== Drosophila melanogaster Dph1, 2-(3-amino-3-carboxypropyl)histidine synthase subunit 1 ==

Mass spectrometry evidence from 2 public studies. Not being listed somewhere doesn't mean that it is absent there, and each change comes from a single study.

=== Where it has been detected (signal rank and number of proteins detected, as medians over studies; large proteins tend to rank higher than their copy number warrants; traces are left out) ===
• S2R+ cells [no. 2500 of 4200 (1 study)]
• prepupa [no. 4700 of 6900 (1 study)]

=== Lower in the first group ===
• Virilizer knockdown vs lacZ control knockdown, in Drosophila S2R+ cells: 1.9× (n=4)